LOC107050717 (Calumenin), Gallus gallus [A0A3Q3AUG8]

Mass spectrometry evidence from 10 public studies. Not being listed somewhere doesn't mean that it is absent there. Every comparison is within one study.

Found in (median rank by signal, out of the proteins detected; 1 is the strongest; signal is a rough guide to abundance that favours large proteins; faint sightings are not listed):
  embryonic fibroblasts	no. 100 of 2300 (1 study)
  chondrogenic micromass culture	no. 240 of 5900 (1 study)
  midbrain	no. 280 of 5800 (1 study)
  liver	no. 300 of 5300 (1 study)
  brain	no. 340 of 6300 (1 study)
  bursa of Fabricius (Gallus gallus with Reticuloendotheliosis virus)	no. 1100 of 5600 (1 study)
  DT40 cells	no. 1600 of 4100 (1 study)

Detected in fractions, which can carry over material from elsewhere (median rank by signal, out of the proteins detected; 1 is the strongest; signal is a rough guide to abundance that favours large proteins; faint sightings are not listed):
  pectoralis major muscle, sarcoplasmic reticulum	no. 230 of 1700 (1 study)

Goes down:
  resilient vs susceptible birds, 48 h after H7N1 HPAIV infection [blood plasma of Ross 308 broiler chickens]: 3.9-fold (n=2)
  day 15 vs day 1 of chondrogenic culture [chondrogenic micromass cultures from chicken embryonic limb bud chondroprogenitor cells]: 6.8-fold (n=3)
  day 6 vs day 1 of chondrogenic culture [chondrogenic micromass cultures from chicken embryonic limb bud chondroprogenitor cells]: 34-fold (n=3)

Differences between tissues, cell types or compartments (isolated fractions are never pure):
  migrasomes (collagen) vs cell body [Gallus gallus embryo cells]: 2.8-fold higher (n=3)
  migrasomes (trypsin) vs cell body [Gallus gallus embryo cells]: 2.4-fold higher (n=2)